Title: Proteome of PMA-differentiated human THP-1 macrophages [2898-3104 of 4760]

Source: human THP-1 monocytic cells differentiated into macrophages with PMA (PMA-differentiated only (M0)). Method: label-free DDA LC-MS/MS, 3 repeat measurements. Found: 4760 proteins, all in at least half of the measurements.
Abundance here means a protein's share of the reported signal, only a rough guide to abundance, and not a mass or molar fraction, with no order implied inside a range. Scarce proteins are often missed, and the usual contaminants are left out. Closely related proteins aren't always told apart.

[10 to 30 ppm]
- AAGAB [Q6PD74]
- ABCB1 [P08183]
- ACOT8 [O14734]
- ACOX3 [O15254]
- ACTR10 [Q9NZ32]
- ACTR1B [P42025]
- ADD1 [P35611]
- AGAP3 [Q96P47]
- AIFM2 [Q9BRQ8]
- AMPD2 [Q01433]
- APOE [P02649]
- ARAF [P10398]
- ARHGAP27 [Q6ZUM4]
- ARMCX3 [Q9UH62]
- ARPP19 [P56211]
- ARRB2 [P32121]
- ATG4B [Q9Y4P1]
- AVL9 [Q8NBF6]
- BABAM1 [Q9NWV8]
- BCAT2 [O15382]
- BCKDHA [P12694]
- CASP4 [P49662]
- CCDC12 [Q8WUD4]
- CCDC86 [Q9H6F5]
- CCNK [O75909]
- CCPG1 [Q9ULG6]
- CEBPB [P17676]
- CERT1 [Q9Y5P4]
- CFAP20 [Q9Y6A4]
- CGGBP1 [Q9UFW8]
- CHMP1A [Q9HD42]
- CISD1 [Q9NZ45]
- CMTR1 [Q8N1G2]
- CNOT11 [Q9UKZ1]
- CNOT3 [O75175]
- CNOT7 [Q9UIV1]
- CNOT9 [Q92600]
- COQ9 [O75208]
- CORO2B [Q9UQ03]
- CST3 [P01034]
- CTDSPL2 [Q05D32]
- CXCL10 [P02778]
- DDAH2 [O95865]
- DDX52 [Q9Y2R4]
- DHX29 [Q7Z478]
- DIAPH2 [O60879]
- DOHH [Q9BU89]
- DYNLT3 [P51808]
- EDC3 [Q96F86]
- EED [O75530]
- EFL1 [Q7Z2Z2]
- EIPR1 [Q53HC9]
- EMC8 [O43402]
- EML2 [O95834]
- EP400 [Q96L91]
- ERGIC2 [Q96RQ1]
- ERLEC1 [Q96DZ1]
- EXOC2 [Q96KP1]
- EZH2 [Q15910]
- FAM91A1 [Q658Y4]
- FCGRT [P55899]
- FERMT2 [Q96AC1]
- FGD3 [Q5JSP0]
- FLOT1 [O75955]
- FTL [P02792]
- GBP2 [P32456]
- GCA [P28676]
- GCC2 [Q8IWJ2]
- GHITM [Q9H3K2]
- GID8 [Q9NWU2]
- GLMN [Q92990]
- GNL1 [P36915]
- GNL2 [Q13823]
- GNPAT [O15228]
- GPHN [Q9NQX3]
- GPKOW [Q92917]
- GTF3C2 [Q8WUA4]
- GUSB [P08236]
- HARS2 [P49590]
- HDAC2 [Q92769]
- HEATR3 [Q7Z4Q2]
- HIVEP3 [Q5T1R4]
- HMOX2 [P30519]
- IFI44 [Q8TCB0]
- IFIT5 [Q13325]
- IGBP1 [P78318]
- IL16 [Q14005]
- INA [Q16352]
- INPP5B [P32019]
- INTS3 [Q68E01]
- IRF9 [Q00978]
- ITSN2 [Q9NZM3]
- IVNS1ABP [Q9Y6Y0]
- KIF15 [Q9NS87]
- LIG1 [P18858]
- LRRC40 [Q9H9A6]
- LRRC57 [Q8N9N7]
- LYST [Q99698]
- MAFB [Q9Y5Q3]
- MAIP1 [Q8WWC4]
- MAP4K4 [O95819]
- MCRIP1 [C9JLW8]
- MEPCE [Q7L2J0]
- METTL13 [Q8N6R0]
- MGAT2 [Q10469]
- MPHOSPH10 [O00566]
- MRPL48 [Q96GC5]
- MRPS34 [P82930]
- MTMR14 [Q8NCE2]
- MTMR6 [Q9Y217]
- MTX2 [O75431]
- MZT2B [Q6NZ67]
- NAT1 [P18440]
- NAXD [Q8IW45]
- NBN [O60934]
- NDRG1 [Q92597]
- NDUFA3 [O95167]
- NDUFAF4 [Q9P032]
- NIPSNAP1 [Q9BPW8]
- NOC3L [Q8WTT2]
- NRF1 [Q16656]
- NT5C3A [Q9H0P0]
- NT5DC3 [Q86UY8]
- NTMT1 [Q9BV86]
- NUDT16 [Q96DE0]
- OASL [Q15646]
- PAK1 [Q13153]
- PCBD1 [P61457]
- PCYOX1L [Q8NBM8]
- PDHX [O00330]
- PGGT1B [P53609]
- PGK2 [P07205]
- PGM3 [O95394]
- PHAX [Q9H814]
- PIH1D1 [Q9NWS0]
- PLA2G4A [P47712]
- POLD3 [Q15054]
- POU2F1 [P14859]
- PPP1R10 [Q96QC0]
- PPP2R5A [Q15172]
- PPWD1 [Q96BP3]
- PRPF38B [Q5VTL8]
- PRXL2A [Q9BRX8]
- PSME3IP1 [Q9GZU8]
- PSTPIP1 [O43586]
- PTGR1 [Q14914]
- PTP4A2 [Q12974]
- PUS7 [Q96PZ0]
- PWP1 [Q13610]
- PWP2 [Q15269]
- QNG1 [Q5T6V5]
- RAB8A [P61006]
- RAP2B [P61225]
- RASGRP2 [Q7LDG7]
- RBM28 [Q9NW13]
- RDH11 [Q8TC12]
- REEP5 [Q00765]
- REL [Q04864]
- RIF1 [Q5UIP0]
- RND3 [P61587]
- RRP15 [Q9Y3B9]
- RRP1B [Q14684]
- SARS2 [Q9NP81]
- SCLY [Q96I15]
- SCYL1 [Q96KG9]
- SEPHS2 [Q99611]
- SHOC2 [Q9UQ13]
- SKIC3 [Q6PGP7]
- SLC4A1AP [Q9BWU0]
- SLFN11 [Q7Z7L1]
- SMN1 [Q16637]
- SOAT1 [P35610]
- SPC25 [Q9HBM1]
- STEEP1 [Q9H5V9]
- STK3 [Q13188]
- STRN4 [Q9NRL3]
- SUPT4H1 [P63272]
- SYNJ2BP [P57105]
- TCEAL3 [Q969E4]
- TIMM10 [P62072]
- TIMM8A [O60220]
- TMED4 [Q7Z7H5]
- TMEM167A [Q8TBQ9]
- TNFAIP8 [O95379]
- TOLLIP [Q9H0E2]
- TP53RK [Q96S44]
- TRIM22 [Q8IYM9]
- TRNT1 [Q96Q11]
- TUBB2B [Q9BVA1]
- UBA5 [Q9GZZ9]
- UBAP1 [Q9NZ09]
- UBE2Z [Q9H832]
- UNC93B1 [Q9H1C4]
- UTP15 [Q8TED0]
- VKORC1L1 [Q8N0U8]
- VPS26C [O14972]
- VPS35L [Q7Z3J2]
- VPS37B [Q9H9H4]
- WAPL [Q7Z5K2]
- WDR36 [Q8NI36]
- WDR74 [Q6RFH5]
- WDR75 [Q8IWA0]
- XAB2 [Q9HCS7]
- XRCC4 [Q13426]
- YRDC [Q86U90]
- YTHDC1 [Q96MU7]
- ZMIZ1 [Q9ULJ6]